RHTO_04831 (Zinc-binding oxidoreductase ToxD), Rhodotorula toruloides

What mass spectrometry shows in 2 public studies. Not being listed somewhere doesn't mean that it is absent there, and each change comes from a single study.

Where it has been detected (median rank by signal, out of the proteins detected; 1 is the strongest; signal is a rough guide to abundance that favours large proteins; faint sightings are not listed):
- cultured cells  no. 1100 of 3000 (2 studies, 970 to 1200)

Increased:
- xylose vs glucose as sole carbon source [Rhodotorula toruloides CBS 14 cells grown in batch bioreactor cultures under nitrogen limitation]: 2.5-fold (n=3)
- adapted strain with 20 mmol/L H2O2 (171 h) vs parental strain without H2O2 (168 h), both in late stationary phase [Rhodotorula toruloides cells grown on xylose in batch bioreactors]: 1.7-fold (n=3)

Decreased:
- 168 h late stationary phase vs 48 h exponential phase [Rhodotorula toruloides cells grown on xylose in batch bioreactors]: 1.6-fold (n=3)